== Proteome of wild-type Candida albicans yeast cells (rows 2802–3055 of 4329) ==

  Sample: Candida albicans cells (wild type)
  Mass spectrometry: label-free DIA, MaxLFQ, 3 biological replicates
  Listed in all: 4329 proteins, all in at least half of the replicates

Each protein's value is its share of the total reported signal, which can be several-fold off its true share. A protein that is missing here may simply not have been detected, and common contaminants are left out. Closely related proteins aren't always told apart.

rank,gene name,protein name,abundance (ppm),found in
2802,ORC3,Origin recognition complex subunit 3,16,3/3
2803,SPS20,"2,4-dienoyl-CoA reductase [(3E)-enoyl-CoA-producing]",16,3/3
2804,MTG1,GTPase,16,3/3
2805,CAALFM_C103720CA,Uncharacterized protein,16,3/3
2806,CAALFM_C102510WA,Protein transport protein BOS1,16,3/3
2807,CAALFM_C503740WA,Metallo-beta-lactamase domain-containing protein,16,3/3
2808,CAALFM_C303080WA,Uncharacterized protein,16,3/3
2809,CAALFM_C105160CA,Phosphatidyl synthase,16,3/3
2810,POP3,Pop3p,16,3/3
2811,FTH2,Fth2p,16,3/3
2812,CAALFM_C702610CA,Uncharacterized protein,16,3/3
2813,CAALFM_C206750CA,NADH dehydrogenase [ubiquinone] 1 alpha subcomplex assembly factor 3,16,3/3
2814,CSU57,ESCRT-II subunit protein,16,3/3
2815,CAALFM_C200540WA,Uncharacterized protein,16,3/3
2816,CAALFM_C304410CA,RSE1/DDB1/CPSF1 C-terminal domain-containing protein,16,3/3
2817,CAALFM_C205800CA,GRIP domain-containing protein,16,3/3
2818,CAALFM_C404760CA,Uncharacterized protein,16,3/3
2819,FLC1,Flavin adenine dinucleotide transporter,16,3/3
2820,CAALFM_C601850WA,Vps72/YL1 C-terminal domain-containing protein,16,3/3
2821,SYS3,Sys3p,16,3/3
2822,CAALFM_C500840WA,Uncharacterized protein,16,3/3
2823,CAALFM_CR05560WA,RNA polymerase II transcription factor B subunit 2,16,3/3
2824,VPS11,E3 ubiquitin-protein ligase PEP5,16,3/3
2825,CAALFM_C207410WA,Carboxylic ester hydrolase,16,3/3
2826,CAALFM_CR00670CA,tRNA:m(4)X modification enzyme TRM13,16,3/3
2827,PXP2,Acyl-coenzyme A oxidase,16,3/3
2828,PFS2,Polyadenylation factor subunit 2,16,3/3
2829,CAALFM_C306860CA,2-dehydropantolactone reductase,16,3/3
2830,RRD1,Serine/threonine-protein phosphatase 2A activator 1,16,3/3
2831,APL5,AP-3 complex subunit delta,16,3/3
2832,SFL1,Transcription factor SFL1,16,3/3
2833,SPC19,DASH complex subunit SPC19,16,3/3
2834,CAALFM_CR01080WA,LAA1-like C-terminal TPR repeats domain-containing protein,16,3/3
2835,KAR3,Kinesin-like protein,16,3/3
2836,CAALFM_C307350WA,Protein YIP,16,3/3
2837,PDS5,Pds5p,16,3/3
2838,CAALFM_C406450WA,Vps72/YL1 C-terminal domain-containing protein,16,3/3
2839,CAALFM_CR02630CA,Conserved oligomeric Golgi complex subunit 2,16,3/3
2840,CHS8,chitin synthase,16,3/3
2841,CAALFM_C703030WA,Uncharacterized protein,16,3/3
2842,CRL1,Rho family GTPase,16,3/3
2843,ZCF21,,16,3/3
2844,NBP35,Cytosolic Fe-S cluster assembly factor NBP35,16,3/3
2845,FYV10,Protein FYV10,16,3/3
2846,CAALFM_C107490CA,DNA polymerase alpha subunit B,16,3/3
2847,CHT2,Chitinase 2,16,3/3
2848,FAA2,Faa2p,16,2/3
2849,PRP28,Pre-mRNA-splicing ATP-dependent RNA helicase PRP28,16,3/3
2850,CAALFM_CR02300CA,VPS9 domain-containing protein,16,3/3
2851,CAALFM_CR02120CA,C2H2-type domain-containing protein,16,3/3
2852,SEC6,SNARE-binding exocyst subunit,15,3/3
2853,CAALFM_C303310CA,S-adenosylmethionine-dependent methyltransferase,15,3/3
2854,BRO1,Vacuolar protein-sorting protein BRO1,15,3/3
2855,CYB2,L-lactate dehydrogenase (cytochrome),15,3/3
2856,CAALFM_C307820WA,Uncharacterized protein,15,3/3
2857,FAB1,1-phosphatidylinositol-3-phosphate 5-kinase,15,3/3
2858,RBD1,Rhomboid-type serine protease,15,3/3
2859,INO80,Chromatin-remodeling ATPase INO80,15,3/3
2860,HDA1,Histone deacetylase HDA1,15,3/3
2861,CAALFM_CR10390WA,Trafficking protein particle complex subunit,15,3/3
2862,FYV7,rRNA-processing protein FYV7,15,3/3
2863,RTT101,Cullin,15,3/3
2864,IRR1,Irr1p,15,3/3
2865,SAC3,Nuclear mRNA export factor,15,3/3
2866,CAALFM_C202660WA,Uncharacterized protein,15,3/3
2867,CAALFM_C301440CA,Uncharacterized protein,15,3/3
2868,CAALFM_CR07350WA,Sec39 domain-containing protein,15,3/3
2869,TCO89,Tco89p,15,3/3
2870,CAALFM_C403720CA,Fe2OG dioxygenase domain-containing protein,15,3/3
2871,CAALFM_C203420CA,UNC-45/Cro1/She4 central domain-containing protein,15,3/3
2872,TIM21,Mitochondrial import inner membrane translocase subunit TIM21,15,3/3
2873,MED7,Mediator of RNA polymerase II transcription subunit 7,15,3/3
2874,CAALFM_C205670CA,tRNA-splicing endonuclease subunit Sen34,15,3/3
2875,RHD3,Cell wall protein RHD3,15,3/3
2876,CAALFM_C303820CA,Uncharacterized protein,15,3/3
2877,CAALFM_C102900CA,mRNA splicing protein,15,3/3
2878,CAALFM_CR10060WA,U2 snRNP complex subunit,15,3/3
2879,SEC3,GTP-Rho binding exocyst subunit,15,3/3
2880,CAALFM_CR02430CA,Uncharacterized protein,15,3/3
2881,YMX6,NADH:ubiquinone reductase (non-electrogenic),15,3/3
2882,CAALFM_C103750WA,Cytochrome b5 heme-binding domain-containing protein,15,3/3
2883,HOT1,Transcription activator GCR1-like domain-containing protein,15,3/3
2884,PRI2,DNA primase large subunit,15,3/3
2885,ADI1,Acireductone dioxygenase,15,3/3
2886,CAALFM_C405340WA,Anaphase promoting complex subunit,15,3/3
2887,HIR3,Histone transcription regulator 3 homolog,15,3/3
2888,MSO1,Mso1p,15,3/3
2889,ZCF35,,15,3/3
2890,CAALFM_C602140WA,Rho-GAP domain-containing protein,15,3/3
2891,CAALFM_C400820WA,Mitochondrial thiamine pyrophosphate carrier 1,15,3/3
2892,CAALFM_C304130WA,Endoplasmic reticulum junction formation protein lunapark,15,3/3
2893,CAALFM_C107060CA,DUF1748 family protein,15,3/3
2894,PRP40,Pre-mRNA-processing protein PRP40,15,3/3
2895,ECM14,Inactive metallocarboxypeptidase ECM14,15,3/3
2896,EST1,Est1p,15,3/3
2897,CAALFM_C306270CA,Uncharacterized protein,15,2/3
2898,CAALFM_C503830CA,Chromatin modification protein,15,3/3
2899,CAALFM_C103840WA,Uncharacterized protein,15,3/3
2900,PEA2,Pea2p,15,3/3
2901,ALD6,methylmalonate-semialdehyde dehydrogenase (CoA acylating),15,3/3
2902,CAALFM_C702670WA,Factor arrest protein 11,15,3/3
2903,CAALFM_C206620WA,Conserved oligomeric Golgi complex subunit 8,15,3/3
2904,CDC45,DNA replication initiation factor,15,3/3
2905,CAALFM_C105220CA,RRM domain-containing protein,15,3/3
2906,CAALFM_C504360CA,Nucleotidase,15,3/3
2907,AKL1,Serine/threonine protein kinase,15,3/3
2908,CAALFM_C210720CA,Probable magnesium transporter,15,3/3
2909,MRH4,"ATP-dependent RNA helicase MRH4, mitochondrial",15,3/3
2910,SFC1,Mitochondrial thiamine pyrophosphate carrier 1,15,3/3
2911,SLT11,Pre-mRNA-splicing factor SLT11,15,3/3
2912,CAALFM_C702350CA,UDENN domain-containing protein,15,3/3
2913,SLD1,Delta 8-(E)-sphingolipid desaturase,15,3/3
2914,CAALFM_C602030CA,ATP-dependent (S)-NAD(P)H-hydrate dehydratase,15,3/3
2915,LEA1,U2 small nuclear ribonucleoprotein A',15,3/3
2916,CAALFM_C111720WA,Uncharacterized protein,15,3/3
2917,CAALFM_C501560CA,Glutathione-disulfide reductase,15,3/3
2918,CAALFM_CR06820WA,"Altered inheritance of mitochondria protein 19, mitochondrial",15,3/3
2919,ALG9,Mannosyltransferase,15,3/3
2920,ISA2,Isa2p,14,2/3
2921,CAALFM_C503930CA,Calcineurin-like phosphoesterase domain-containing protein,14,3/3
2922,CTA7,Cta7p,14,3/3
2923,CAALFM_CR06330CA,Uncharacterized protein,14,3/3
2924,CAALFM_CR03620CA,Mitochondrial escape protein 2,14,3/3
2925,CAALFM_CR03080CA,Uncharacterized protein,14,3/3
2926,SWD3,Swd3p,14,3/3
2927,SGS1,DNA 3'-5' helicase,14,3/3
2928,GPI8,GPI-anchor transamidase,14,3/3
2929,CAALFM_C700920CA,Uncharacterized protein,14,3/3
2930,CAALFM_C403200CA,Hydroxyacyl-thioester dehydratase,14,3/3
2931,CAALFM_C110250CA,Uncharacterized protein,14,3/3
2932,ZCF8,,14,3/3
2933,DAO2,Dao2p,14,3/3
2934,MMS21,SUMO ligase,14,3/3
2935,CAALFM_C504920CA,RNA helicase,14,3/3
2936,CAALFM_CR02060WA,Phosphomutase,14,3/3
2937,ESA1,Histone acetyltransferase ESA1,14,3/3
2938,CAALFM_C700830CA,Uncharacterized protein,14,3/3
2939,CAALFM_C604480CA,JAB1/MPN/MOV34 metalloenzyme domain-containing protein,14,3/3
2940,CAALFM_CR00090CA,NAD(P)-binding domain-containing protein,14,3/3
2941,PHA2,prephenate dehydratase,14,3/3
2942,TRM12,tRNA wybutosine-synthesizing protein 2,14,3/3
2943,DUO1,DASH complex subunit DUO1,14,3/3
2944,CAALFM_C106970CA,Uncharacterized protein,14,3/3
2945,CAALFM_C603330CA,PX domain-containing protein,14,3/3
2946,OCA5,Oxidant-induced cell-cycle arrest protein 5,14,3/3
2947,SUS1,Transcription and mRNA export factor SUS1,14,3/3
2948,SHA3,Serine/threonine protein kinase,14,3/3
2949,CAALFM_C602980CA,Pantothenate kinase,14,3/3
2950,CAALFM_C403130WA,GPI-anchor transamidase subunit,14,3/3
2951,CAALFM_C200390CA,Cystathionine beta-lyase,14,3/3
2952,CAALFM_C307920WA,Uncharacterized protein,14,3/3
2953,IST1,Ist1p,14,3/3
2954,FLO8,Transcriptional regulator of filamentous growth FLO8,14,3/3
2955,CAALFM_C112170CA,Protein OCA4,14,3/3
2956,CAALFM_C107820WA,Mitochondrial thiamine pyrophosphate carrier 1,14,3/3
2957,CAALFM_C503490CA,Uncharacterized protein,14,3/3
2958,CAALFM_C304750WA,Autophagy-related protein 28,14,3/3
2959,CAALFM_C301280WA,LOG family protein,14,3/3
2960,MDM10,Mitochondrial distribution and morphology protein 10,14,3/3
2961,CAALFM_C501930WA,SF3a splicing factor complex subunit,14,3/3
2962,MTO1,tRNA modification protein,14,3/3
2963,CAALFM_C101540WA,UBA domain-containing protein,14,3/3
2964,CAALFM_C206650CA,U4/U6-U5 snRNP complex subunit,14,3/3
2965,MDS3,Negative regulator of sporulation MDS3,14,3/3
2966,LAC1,Lac1p,14,3/3
2967,CAALFM_C102060WA,Zinc-ribbon 15 domain-containing protein,14,3/3
2968,SWC4,SWR1-complex protein 4,14,3/3
2969,TRY3,Transcriptional regulator of yeast form adherence 3,14,3/3
2970,PRP39,Prp39p,14,3/3
2971,CAALFM_C106120CA,Uncharacterized protein,14,3/3
2972,CAALFM_C201900CA,Uncharacterized protein,14,3/3
2973,SNX4,Sorting nexin-4,14,3/3
2974,RAD52,DNA repair and recombination protein RAD52,14,3/3
2975,PRP22,Zinc finger CCHC domain-containing protein 17,14,3/3
2976,TPO3,Spermine transporter,14,2/3
2977,CAALFM_CR00370WA,Cullin,14,3/3
2978,PFK26,Pfk26p,14,3/3
2979,TPC1,Mitochondrial thiamine pyrophosphate carrier 1,14,3/3
2980,THI6,Bifunctional hydroxyethylthiazole kinase/thiamine-phosphate diphosphorylase,14,3/3
2981,RAP1,DNA-binding protein RAP1,14,3/3
2982,CAALFM_CR03110WA,"Glutamate--tRNA ligase, mitochondrial",14,3/3
2983,CAALFM_C300940WA,Ubiquitin-protein ligase,14,3/3
2984,SPT8,SAGA complex subunit,14,3/3
2985,CAALFM_C200820WA,TrmE-type G domain-containing protein,14,3/3
2986,YSA1,ADP-ribose diphosphatase,14,3/3
2987,CAALFM_C600430CA,MHD domain-containing protein,14,3/3
2988,CAALFM_C305430WA,Uncharacterized protein,14,3/3
2989,SWD1,COMPASS subunit protein,13,3/3
2990,CAALFM_C702960CA,CobW/HypB/UreG nucleotide-binding domain-containing protein,13,3/3
2991,CAALFM_CR07340CA,Uncharacterized protein,13,3/3
2992,CWC22,Pre-mRNA-splicing factor CWC22,13,3/3
2993,SNX41,Sorting nexin-41,13,3/3
2994,INP52,phosphoinositide 5-phosphatase,13,3/3
2995,RNH1,Ribonuclease H,13,3/3
2996,MED6,Mediator of RNA polymerase II transcription subunit 6,13,3/3
2997,CAALFM_C111250WA,Microtubule-binding protein,13,3/3
2998,CAALFM_CR03660CA,TRAM domain-containing protein,13,3/3
2999,CAALFM_C207920WA,methylated diphthine methylhydrolase,13,3/3
3000,CAALFM_C501610WA,Pseudouridine synthase,13,3/3
3001,CAALFM_CR04270CA,CCHC-type domain-containing protein,13,3/3
3002,POS5,NADH kinase,13,3/3
3003,FHL1,Fork-head transcriptional regulator FHL1,13,3/3
3004,CAALFM_C112910WA,Uncharacterized protein,13,3/3
3005,CAALFM_C204330CA,NAD(P)-binding protein,13,3/3
3006,HIS3,Imidazoleglycerol-phosphate dehydratase,13,3/3
3007,PGA53,GPI-anchored protein 53,13,3/3
3008,CAALFM_C100270WA,Ty3 transposon capsid-like protein domain-containing protein,13,3/3
3009,CAALFM_C604260CA,NFACT RNA-binding domain-containing protein,13,3/3
3010,CAALFM_C106400CA,SAC3/GANP/THP3 conserved domain-containing protein,13,3/3
3011,DDR48,Stress protein DDR48,13,3/3
3012,CAALFM_C604510CA,tRNA(Ile)-lysidine synthetase,13,3/3
3013,PTC1,Type 2C protein phosphatase,13,3/3
3014,CAALFM_C208830WA,Rcr2p,13,3/3
3015,RAX2,Polarized growth protein RAX2,13,3/3
3016,CAALFM_C600260WA,RING-type E3 ubiquitin transferase,13,3/3
3017,ALR1,Mg(2+) transporter,13,3/3
3018,FIP1,Pre-mRNA polyadenylation factor FIP1,13,3/3
3019,CAALFM_C306420CA,Uncharacterized protein,13,3/3
3020,RFG1,Repressor of filamentous growth 1,13,3/3
3021,CAALFM_C303930WA,TAFII28-like protein domain-containing protein,13,3/3
3022,CAALFM_C500780CA,Restriction of telomere capping protein 4,13,3/3
3023,CAALFM_C305550CA,Peptidyl-prolyl cis-trans isomerase,13,3/3
3024,SNU66,U4/U6-U5 snRNP complex subunit,13,3/3
3025,FMT1,methionyl-tRNA formyltransferase,13,2/3
3026,CAALFM_C205170WA,Thioesterase domain-containing protein,13,3/3
3027,CAALFM_C111900CA,UPF3 domain-containing protein,13,3/3
3028,CAALFM_CR04330WA,Uncharacterized protein,13,3/3
3029,CAALFM_C704310CA,TauD/TfdA-like domain-containing protein,13,3/3
3030,CAALFM_C403090WA,Transcription initiation factor IIA large subunit,13,3/3
3031,IFG3,Ifg3p,13,3/3
3032,CAALFM_CR03000CA,Thioredoxin domain-containing protein,13,3/3
3033,CAALFM_C305950WA,Uncharacterized protein,13,3/3
3034,CAALFM_C114030WA,MEMO1 family protein,13,3/3
3035,TEA1,Tea1p,13,3/3
3036,CAALFM_C602720CA,RING-type domain-containing protein,13,3/3
3037,GRP1,Grp1p,13,3/3
3038,CFL2,Cfl2p,13,3/3
3039,HAT2,Histone acetyltransferase type B subunit 2,13,3/3
3040,APL1,AP complex subunit beta,13,3/3
3041,PRB1,Prb1p,13,3/3
3042,CAALFM_C403770WA,Uncharacterized protein,13,3/3
3043,CDC50,Aminophospholipid translocase regulatory protein,13,3/3
3044,CAALFM_C406740CA,UBX domain-containing protein,13,3/3
3045,CEX1,Cex1p,13,3/3
3046,DCC1,Dcc1p,13,3/3
3047,CAALFM_C505130CA,Dephospho-CoA kinase,13,3/3
3048,CAALFM_C703500WA,Serine/threonine-protein phosphatase,13,3/3
3049,CAALFM_C400460CA,Translocase,13,3/3
3050,NTG1,Endonuclease III homolog,13,3/3
3051,PTK2,non-specific serine/threonine protein kinase,13,3/3
3052,CAALFM_CR02030CA,rRNA (Cytosine-C5-)-methyltransferase,13,3/3
3053,CAALFM_C105400CA,Prokaryotic-type class I peptide chain release factors domain-containing protein,13,3/3
3054,CAALFM_C302090CA,DUF1749-domain-containing protein,13,3/3
3055,MGR1,Mitochondrial inner membrane i-AAA protease complex subunit MGR1,13,3/3